Title: LSm-4-RB U6 snRNA-associated Sm-like protein LSm4 in Drosophila melanogaster

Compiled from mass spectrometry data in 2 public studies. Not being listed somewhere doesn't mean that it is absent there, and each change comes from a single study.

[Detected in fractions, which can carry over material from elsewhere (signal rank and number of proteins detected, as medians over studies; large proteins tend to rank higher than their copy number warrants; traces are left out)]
  embryo, nucleus: #390 of 3600 (1 study)
  L2-4 cells, chromatin: #650 of 3400 (1 study)
  L2-4 cells, soluble nuclear extract: #900 of 3800 (1 study)
  L2-4 cells, cytoplasm: #860 of 3300 (1 study)
  L2-4 cells, membranes: #990 of 3900 (1 study)